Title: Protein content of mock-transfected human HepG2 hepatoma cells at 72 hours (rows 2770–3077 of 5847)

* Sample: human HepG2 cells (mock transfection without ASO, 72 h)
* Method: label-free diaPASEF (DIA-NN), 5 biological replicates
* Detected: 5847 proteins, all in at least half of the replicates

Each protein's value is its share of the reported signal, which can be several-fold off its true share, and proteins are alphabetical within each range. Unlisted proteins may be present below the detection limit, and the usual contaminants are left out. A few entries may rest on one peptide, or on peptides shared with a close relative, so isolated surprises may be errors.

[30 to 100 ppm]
A1CF (APOBEC1 complementation factor) [Q9NQ94]; AACS (Acetoacetyl-CoA synthetase) [Q86V21]; AAMDC (Mth938 domain-containing protein) [Q9H7C9]; ABCB8 (Mitochondrial potassium channel ATP-binding subunit) [Q9NUT2]; ABCD1 (ATP-binding cassette sub-family D member 1) [P33897]; ABI1 (Abl interactor 1) [Q8IZP0]; ABT1 (Activator of basal transcription 1) [Q9ULW3]; ACOT8 (Acyl-coenzyme A thioesterase 8) [O14734]; ACSS2 (Acetyl-coenzyme A synthetase, cytoplasmic) [Q9NR19]; ADPGK (ADP-dependent glucokinase) [Q9BRR6]; AFMID (Kynurenine formamidase) [Q63HM1].
AGR2 (Anterior gradient protein 2 homolog) [O95994]; AKAP17A (A-kinase anchor protein 17A) [Q02040]; ALAD (Delta-aminolevulinic acid dehydratase) [P13716]; ANLN (Anillin) [Q9NQW6]; ANXA3 (Annexin A3) [P12429]; ARFGAP3 (ADP-ribosylation factor GTPase-activating protein 3) [Q9NP61]; ARL5A (ADP-ribosylation factor-like protein 5A) [Q9Y689]; ARL6IP1 (ADP-ribosylation factor-like protein 6-interacting protein 1) [Q15041]; ARRB1 (Beta-arrestin-1) [P49407]; ASH2L (Set1/Ash2 histone methyltransferase complex subunit ASH2) [Q9UBL3]; ASRGL1 (Isoaspartyl peptidase/L-asparaginase) [Q7L266].
ATP6AP1 (V-type proton ATPase subunit S1) [Q15904]; B4GALT1 (Beta-1,4-galactosyltransferase 1) [P15291]; BACC1 (BPTF-associated chromatin complex component 1) [Q8IXM2]; BCKDK (Branched-chain alpha-ketoacid dehydrogenase kinase) [O14874]; BCL7C (B-cell CLL/lymphoma 7 protein family member C) [Q8WUZ0]; BCS1L (Mitochondrial chaperone BCS1) [Q9Y276]; BRD8 (Bromodomain-containing protein 8) [Q9H0E9]; BST2 (Bone marrow stromal antigen 2) [Q10589]; BTF3 (Transcription factor BTF3) [P20290]; C11orf98 (Uncharacterized protein C11orf98) [E9PRG8]; C1GALT1C1 (C1GALT1-specific chaperone 1) [Q96EU7].
C2CD5 (C2 domain-containing protein 5) [Q86YS7]; C2orf49 (Ashwin) [Q9BVC5]; CAPN7 (Calpain-7) [Q9Y6W3]; CASK (Peripheral plasma membrane protein CASK) [O14936]; CBSL (Cystathionine beta-synthase-like protein) [P0DN79]; CCDC137 (Coiled-coil domain-containing protein 137) [Q6PK04]; CCDC22 (Coiled-coil domain-containing protein 22) [O60826]; CD2BP2 (CD2 antigen cytoplasmic tail-binding protein 2) [O95400]; CDC34 (Ubiquitin-conjugating enzyme E2 R1) [P49427]; CDK12 (Cyclin-dependent kinase 12) [Q9NYV4]; CDK5 (Cyclin-dependent kinase 5) [Q00535].
CHMP3 (Charged multivesicular body protein 3) [Q9Y3E7]; CIAO2A (Cytosolic iron-sulfur assembly component 2A) [Q9H5X1]; CLASP1 (CLIP-associating protein 1) [Q7Z460]; CLDN1 (Claudin-1) [O95832]; CLPB (Mitochondrial disaggregase) [Q9H078]; CNBP (CCHC-type zinc finger nucleic acid binding protein) [P62633]; COIL (Coilin) [P38432]; COMMD2 (COMM domain-containing protein 2) [Q86X83]; CRIP2 (Cysteine-rich protein 2) [P52943]; CSNK1G2 (Casein kinase I isoform gamma-2) [P78368]; CSRP1 (Cysteine and glycine-rich protein 1) [P21291].
CTNNA2 (Catenin alpha-2) [P26232]; CTR9 (RNA polymerase-associated protein CTR9 homolog) [Q6PD62]; CTU2 (Cytoplasmic tRNA 2-thiolation protein 2) [Q2VPK5]; CYBA (Cytochrome b-245 light chain) [P13498]; DBNL (Drebrin-like protein) [Q9UJU6]; DCTN4 (Dynactin subunit 4) [Q9UJW0]; DCTN6 (Dynactin subunit 6) [O00399]; DDB2 (DNA damage-binding protein 2) [Q92466]; DDX39A (ATP-dependent RNA helicase DDX39A) [O00148]; DDX41 (Probable ATP-dependent RNA helicase DDX41) [Q9UJV9]; DDX51 (ATP-dependent RNA helicase DDX51) [Q8N8A6].
DDX52 (Probable ATP-dependent RNA helicase DDX52) [Q9Y2R4]; DECR2 (Peroxisomal 2,4-dienoyl-CoA reductase [(3E)-enoyl-CoA-producing]) [Q9NUI1]; DGAT1 (Diacylglycerol O-acyltransferase 1) [O75907]; DHX37 (Probable ATP-dependent RNA helicase DHX37) [Q8IY37]; DIS3L2 (DIS3-like exonuclease 2) [Q8IYB7]; DMAC2L (ATP synthase subunit s, mitochondrial) [Q99766]; DNMT1 (DNA (cytosine-5)-methyltransferase 1) [P26358]; DPF2 (Zinc finger protein ubi-d4) [Q92785]; DUS2 (tRNA-dihydrouridine(20) synthase [NAD(P)+]-like) [Q9NX74]; DUS3L (tRNA-dihydrouridine(47) synthase [NAD(P)(+)]-like) [Q96G46]; DUSP12 (Dual specificity protein phosphatase 12) [Q9UNI6].
DUSP9 (Dual specificity protein phosphatase 9) [Q99956]; EHD4 (EH domain-containing protein 4) [Q9H223]; EIPR1 (EARP and GARP complex-interacting protein 1) [Q53HC9]; ELMOD2 (ELMO domain-containing protein 2) [Q8IZ81]; EMC3 (ER membrane protein complex subunit 3) [Q9P0I2]; EMC7 (Endoplasmic reticulum membrane protein complex subunit 7) [Q9NPA0]; EPHX2 (Bifunctional epoxide hydrolase 2) [P34913]; ERGIC3 (Endoplasmic reticulum-Golgi intermediate compartment protein 3) [Q9Y282]; EXOC4 (Exocyst complex component 4) [Q96A65]; EXOSC7 (Exosome complex component RRP42) [Q15024]; FAM114A1 (Protein NOXP20) [Q8IWE2].
FASTKD5 (FAST kinase domain-containing protein 5, mitochondrial) [Q7L8L6]; FERMT1 (Fermitin family homolog 1) [Q9BQL6]; FKBP14 (Peptidyl-prolyl cis-trans isomerase FKBP14) [Q9NWM8]; FNBP4 (Formin-binding protein 4) [Q8N3X1]; FNTB (Protein farnesyltransferase subunit beta) [P49356]; GATC (Glutamyl-tRNA(Gln) amidotransferase subunit C, mitochondrial) [O43716]; GCA (Grancalcin) [P28676]; GDAP1 (Ganglioside-induced differentiation-associated protein 1) [Q8TB36]; GEMIN2 (Gem-associated protein 2) [O14893]; GGA2 (ADP-ribosylation factor-binding protein GGA2) [Q9UJY4]; GLUL (Glutamine synthetase) [P15104].
GNE (Bifunctional UDP-N-acetylglucosamine 2-epimerase/N-acetylmannosamine kinase) [Q9Y223]; GNG4 (Guanine nucleotide-binding protein G(I)/G(S)/G(O) subunit gamma-4) [P50150]; GOLGA5 (Golgin subfamily A member 5) [Q8TBA6]; GSTZ1 (Maleylacetoacetate isomerase) [O43708]; GTF2A1 (Transcription initiation factor IIA subunit 1) [P52655]; GTF2E2 (Transcription initiation factor IIE subunit beta) [P29084]; GTF2F1 (General transcription factor IIF subunit 1) [P35269]; GTF3C3 (General transcription factor 3C polypeptide 3) [Q9Y5Q9]; GTF3C4 (General transcription factor 3C polypeptide 4) [Q9UKN8]; GTF3C5 (General transcription factor 3C polypeptide 5) [Q9Y5Q8]; GTPBP10 (GTP-binding protein 10) [A4D1E9].
HACD2 (Very-long-chain (3R)-3-hydroxyacyl-CoA dehydratase 2) [Q6Y1H2]; HECTD1 (E3 ubiquitin-protein ligase HECTD1) [Q9ULT8]; HLA-B (HLA class I histocompatibility antigen, B alpha chain) [P01889]; HMOX1 (Heme oxygenase 1) [P09601]; HOOK3 (Protein Hook homolog 3) [Q86VS8]; HSPA13 (Heat shock 70 kDa protein 13) [P48723]; IMPA2 (Inositol monophosphatase 2) [O14732]; IPO8 (Importin-8) [O15397]; IRF2BP2 (Interferon regulatory factor 2-binding protein 2) [Q7Z5L9]; ISY1 (Pre-mRNA-splicing factor ISY1 homolog) [Q9ULR0]; ITGB5 (Integrin beta-5) [P18084].
ITPR1 (Inositol 1,4,5-trisphosphate-gated calcium channel ITPR1) [Q14643]; ITSN1 (Intersectin-1) [Q15811]; JMJD6 (Bifunctional arginine demethylase and lysyl-hydroxylase JMJD6) [Q6NYC1]; KDM1A (Lysine-specific histone demethylase 1A) [O60341]; KIF13B (Kinesin-like protein KIF13B) [Q9NQT8]; KIF4B (Chromosome-associated kinesin KIF4B) [Q2VIQ3]; KIF7 (Kinesin-like protein KIF7) [Q2M1P5]; KNTC1 (Kinetochore-associated protein 1) [P50748]; KRTCAP2 (Dolichyl-diphosphooligosaccharide--protein glycosyltransferase subunit KCP2) [Q8N6L1]; KYAT3 (Kynurenine--oxoglutarate transaminase 3) [Q6YP21]; LACTB2 (Endoribonuclease LACTB2) [Q53H82].
LAS1L (Ribosomal biogenesis protein LAS1L) [Q9Y4W2]; LIMA1 (LIM domain and actin-binding protein 1) [Q9UHB6]; LRBA (Lipopolysaccharide-responsive and beige-like anchor protein) [P50851]; LSM1 (U6 snRNA-associated Sm-like protein LSm1) [O15116]; LYRM7 (Complex III assembly factor LYRM7) [Q5U5X0]; MAD1L1 (Mitotic spindle assembly checkpoint protein MAD1) [Q9Y6D9]; MAPK8IP3 (C-Jun-amino-terminal kinase-interacting protein 3) [Q9UPT6]; MAVS (Mitochondrial antiviral-signaling protein) [Q7Z434]; MBOAT7 (Membrane-bound acylglycerophosphatidylinositol O-acyltransferase MBOAT7) [Q96N66]; MCAT (Malonyl-CoA-acyl carrier protein transacylase, mitochondrial) [Q8IVS2]; MCCC1 (Methylcrotonoyl-CoA carboxylase subunit alpha, mitochondrial) [Q96RQ3].
MEMO1 (Protein MEMO1) [Q9Y316]; METTL14 (N(6)-adenosine-methyltransferase non-catalytic subunit METTL14) [Q9HCE5]; MFF (Mitochondrial fission factor) [Q9GZY8]; MGAT1 (Alpha-1,3-mannosyl-glycoprotein 2-beta-N-acetylglucosaminyltransferase) [P26572]; MIA2 (Melanoma inhibitory activity protein 2) [Q96PC5]; MIA3 (Transport and Golgi organization protein 1 homolog) [Q5JRA6]; MIPEP (Mitochondrial intermediate peptidase) [Q99797]; MKI67 (Proliferation marker protein Ki-67) [P46013]; MOCS2 (Molybdopterin synthase catalytic subunit) [O96007]; MON2 (Protein MON2 homolog) [Q7Z3U7]; MRPL16 (Large ribosomal subunit protein uL16m) [Q9NX20].
MRPL40 (Large ribosomal subunit protein mL40) [Q9NQ50]; MT-ND1 (NADH-ubiquinone oxidoreductase chain 1) [P03886]; MTHFS (5-formyltetrahydrofolate cyclo-ligase) [P49914]; MTX2 (Metaxin-2) [O75431]; MYO1D (Unconventional myosin-Id) [O94832]; NAA10 (N-alpha-acetyltransferase 10) [P41227]; NBN (Nibrin) [O60934]; NELFE (Negative elongation factor E) [P18615]; NFYB (Nuclear transcription factor Y subunit beta) [P25208]; NGDN (Neuroguidin) [Q8NEJ9]; NMNAT1 (Nicotinamide/nicotinic acid mononucleotide adenylyltransferase 1) [Q9HAN9].
NOC3L (Nucleolar complex protein 3 homolog) [Q8WTT2]; NSMCE3 (Non-structural maintenance of chromosomes element 3 homolog) [Q96MG7]; NSUN4 (5-cytosine rRNA methyltransferase NSUN4) [Q96CB9]; NUP133 (Nuclear pore complex protein Nup133) [Q8WUM0]; NUP43 (Nucleoporin Nup43) [Q8NFH3]; P3H3 (Prolyl 3-hydroxylase 3) [Q8IVL6]; P4HA2 (Prolyl 4-hydroxylase subunit alpha-2) [O15460]; PAAF1 (Proteasomal ATPase-associated factor 1) [Q9BRP4]; PARD3 (Partitioning defective 3 homolog) [Q8TEW0]; PARVA (Alpha-parvin) [Q9NVD7]; PBRM1 (Protein polybromo-1) [Q86U86].
PCM1 (Pericentriolar material 1 protein) [Q15154]; PDLIM7 (PDZ and LIM domain protein 7) [Q9NR12]; PDS5B (Sister chromatid cohesion protein PDS5 homolog B) [Q9NTI5]; PEX14 (Peroxisomal membrane protein PEX14) [O75381]; PHF6 (PHD finger protein 6) [Q8IWS0]; PIGS (GPI-anchor transamidase component PIGS) [Q96S52]; PIP4K2C (Phosphatidylinositol 5-phosphate 4-kinase type-2 gamma) [Q8TBX8]; PITRM1 (Presequence protease, mitochondrial) [Q5JRX3]; PKP3 (Plakophilin-3) [Q9Y446]; PLAA (Phospholipase A-2-activating protein) [Q9Y263]; POFUT2 (GDP-fucose protein O-fucosyltransferase 2) [Q9Y2G5].
POGLUT3 (Protein O-glucosyltransferase 3) [Q7Z4H8]; POLDIP3 (Polymerase delta-interacting protein 3) [Q9BY77]; POLR1B (DNA-directed RNA polymerase I subunit RPA2) [Q9H9Y6]; POLR2C (DNA-directed RNA polymerase II subunit RPB3) [P19387]; POLR2J3 (DNA-directed RNA polymerase II subunit RPB11-b2) [Q9H1A7]; POLR3D (DNA-directed RNA polymerase III subunit RPC4) [P05423]; POLRMT (DNA-directed RNA polymerase, mitochondrial) [O00411]; PPP1R12A (Protein phosphatase 1 regulatory subunit 12A) [O14974]; PPP2R1B (Serine/threonine-protein phosphatase 2A 65 kDa regulatory subunit A beta isoform) [P30154]; PPP4R3A (Serine/threonine-protein phosphatase 4 regulatory subunit 3A) [Q6IN85]; PPP6R2 (Serine/threonine-protein phosphatase 6 regulatory subunit 2) [O75170].
PRKAA1 (5'-AMP-activated protein kinase catalytic subunit alpha-1) [Q13131]; PRKAR2B (cAMP-dependent protein kinase type II-beta regulatory subunit) [P31323]; PRKCA (Protein kinase C alpha type) [P17252]; PRKRA (Interferon-inducible double-stranded RNA-dependent protein kinase activator A) [O75569]; PRRC2A (Protein PRRC2A) [P48634]; PSMD10 (26S proteasome non-ATPase regulatory subunit 10) [O75832]; PTP4A1 (Protein tyrosine phosphatase type IVA 1) [Q93096]; PTPN11 (Tyrosine-protein phosphatase non-receptor type 11) [Q06124]; PTPN2 (Tyrosine-protein phosphatase non-receptor type 2) [P17706]; PTRH2 (Peptidyl-tRNA hydrolase 2, mitochondrial) [Q9Y3E5]; PWP2 (Periodic tryptophan protein 2 homolog) [Q15269].
RAB23 (Ras-related protein Rab-23) [Q9ULC3]; RABGAP1 (Rab GTPase-activating protein 1) [Q9Y3P9]; RANBP6 (Ran-binding protein 6) [O60518]; RBM27 (RNA-binding protein 27) [Q9P2N5]; RBM3 (RNA-binding protein 3) [P98179]; RBM7 (RNA-binding protein 7) [Q9Y580]; RCOR1 (REST corepressor 1) [Q9UKL0]; RELA (Transcription factor p65) [Q04206]; REXO4 (RNA exonuclease 4) [Q9GZR2]; RFC1 (Replication factor C subunit 1) [P35251]; RFT1 (Man(5)GlcNAc(2)-PP-dolichol translocation protein RFT1) [Q96AA3].
RHOT2 (Mitochondrial Rho GTPase 2) [Q8IXI1]; RIOX1 (Ribosomal oxygenase 1) [Q9H6W3]; RIOX2 (Ribosomal oxygenase 2) [Q8IUF8]; RMDN1 (Regulator of microtubule dynamics protein 1) [Q96DB5]; RMND1 (Required for meiotic nuclear division protein 1 homolog) [Q9NWS8]; RP2 (Protein XRP2) [O75695]; RPA2 (Replication protein A 32 kDa subunit) [P15927]; RPF1 (Ribosome production factor 1) [Q9H9Y2]; RRAS (Ras-related protein R-Ras) [P10301]; RRAS2 (Ras-related protein R-Ras2) [P62070]; RRM2B (Ribonucleoside-diphosphate reductase subunit M2 B) [Q7LG56].
RSRC2 (Arginine/serine-rich coiled-coil protein 2) [Q7L4I2]; RUFY1 (RUN and FYVE domain-containing protein 1) [Q96T51]; SACM1L (Phosphatidylinositol-3-phosphatase SAC1) [Q9NTJ5]; SART1 (U4/U6.U5 tri-snRNP-associated protein 1) [O43290]; SCO2 (Protein SCO2 homolog, mitochondrial) [O43819]; SETD3 (Actin-histidine N-methyltransferase) [Q86TU7]; SH3BGRL (Adapter SH3BGRL) [O75368]; SH3BGRL2 (SH3 domain-binding glutamic acid-rich-like protein 2) [Q9UJC5]; SHPK (Sedoheptulokinase) [Q9UHJ6]; SIL1 (Nucleotide exchange factor SIL1) [Q9H173]; SIN3A (Paired amphipathic helix protein Sin3a) [Q96ST3].
SIRT5 (NAD-dependent protein deacylase sirtuin-5, mitochondrial) [Q9NXA8]; SLC27A4 (Long-chain fatty acid transport protein 4) [Q6P1M0]; SLC38A5 (Sodium-coupled neutral amino acid transporter 5) [Q8WUX1]; SLC5A6 (Sodium-dependent multivitamin transporter) [Q9Y289]; SLK (STE20-like serine/threonine-protein kinase) [Q9H2G2]; SMAD9 (Mothers against decapentaplegic homolog 9) [O15198]; SPAG7 (Sperm-associated antigen 7) [O75391]; SRA1 (Steroid receptor RNA activator 1) [Q9HD15]; STAG1 (Cohesin subunit SA-1) [Q8WVM7]; STRIP1 (Striatin-interacting protein 1) [Q5VSL9]; STUB1 (E3 ubiquitin-protein ligase CHIP) [Q9UNE7].
STXBP2 (Syntaxin-binding protein 2) [Q15833]; SUGP2 (SURP and G-patch domain-containing protein 2) [Q8IX01]; SUN2 (SUN domain-containing protein 2) [Q9UH99]; SYVN1 (E3 ubiquitin-protein ligase synoviolin) [Q86TM6]; TAF9B (Transcription initiation factor TFIID subunit 9B) [Q9HBM6]; TBCE (Tubulin-specific chaperone E) [Q15813]; TERF2IP (Telomeric repeat-binding factor 2-interacting protein 1) [Q9NYB0]; TEX10 (Testis-expressed protein 10) [Q9NXF1]; TFIP11 (Tuftelin-interacting protein 11) [Q9UBB9]; TGFBI (Transforming growth factor-beta-induced protein ig-h3) [Q15582]; THOC7 (THO complex subunit 7) [Q6I9Y2].
TIMM10 (Mitochondrial import inner membrane translocase subunit Tim10) [P62072]; TIMM22 (Mitochondrial import inner membrane translocase subunit Tim22) [Q9Y584]; TMA16 (Translation machinery-associated protein 16) [Q96EY4]; TMED2 (Transmembrane emp24 domain-containing protein 2) [Q15363]; TMEM263 (Transmembrane protein 263) [Q8WUH6]; TMEM41A (Transmembrane protein 41A) [Q96HV5]; TMEM63B (Mechanosensitive cation channel TMEM63B) [Q5T3F8]; TMT1B (Thiol S-methyltransferase TMT1B) [Q6UX53]; TNS3 (Tensin-3) [Q68CZ2]; TOM1 (Target of Myb1 membrane trafficking protein) [O60784]; TOR1AIP2 (Torsin-1A-interacting protein 2) [Q8NFQ8].
TRIM47 (E3 ubiquitin-protein ligase TRIM47) [Q96LD4]; TRIR (Telomerase RNA component interacting RNase) [Q9BQ61]; TRNT1 (CCA tRNA nucleotidyltransferase 1, mitochondrial) [Q96Q11]; TTC27 (Tetratricopeptide repeat protein 27) [Q6P3X3]; TVP23B (Golgi apparatus membrane protein TVP23 homolog B) [Q9NYZ1]; TWF1 (Twinfilin-1) [Q12792]; TXLNG (Gamma-taxilin) [Q9NUQ3]; UBE2E1 (Ubiquitin-conjugating enzyme E2 E1) [P51965]; UBE2E3 (Ubiquitin-conjugating enzyme E2 E3) [Q969T4]; UBXN7 (UBX domain-containing protein 7) [O94888]; UNG (Uracil-DNA glycosylase) [P13051].
UQCRH (Cytochrome b-c1 complex subunit 6, mitochondrial) [P07919]; USP34 (Ubiquitin carboxyl-terminal hydrolase 34) [Q70CQ2]; VARS2 (Valine--tRNA ligase, mitochondrial) [Q5ST30]; VAV2 (Guanine nucleotide exchange factor VAV2) [P52735]; VPS13C (Intermembrane lipid transfer protein VPS13C) [Q709C8]; VPS45 (Vacuolar protein sorting-associated protein 45) [Q9NRW7]; VWA8 (von Willebrand factor A domain-containing protein 8) [A3KMH1]; WASHC4 (WASH complex subunit 4) [Q2M389]; WBP11 (WW domain-binding protein 11) [Q9Y2W2]; WBP2 (WW domain-binding protein 2) [Q969T9]; WDR33 (pre-mRNA 3' end processing protein WDR33) [Q9C0J8].
WDR4 (tRNA (guanine-N(7)-)-methyltransferase non-catalytic subunit WDR4) [P57081]; WDR5 (WD repeat-containing protein 5) [P61964]; XPNPEP1 (Xaa-Pro aminopeptidase 1) [Q9NQW7]; XRCC1 (DNA repair protein XRCC1) [P18887]; YES1 (Tyrosine-protein kinase Yes) [P07947]; YIPF6 (Protein YIPF6) [Q96EC8]; YLPM1 (YLP motif-containing protein 1) [P49750]; ZCCHC4 (rRNA N(6)-adenosine-methyltransferase ZCCHC4) [Q9H5U6]; ZNF326 (DBIRD complex subunit ZNF326) [Q5BKZ1]; ZNF346 (Zinc finger protein 346) [Q9UL40]; ZNF638 (Zinc finger protein 638) [Q14966].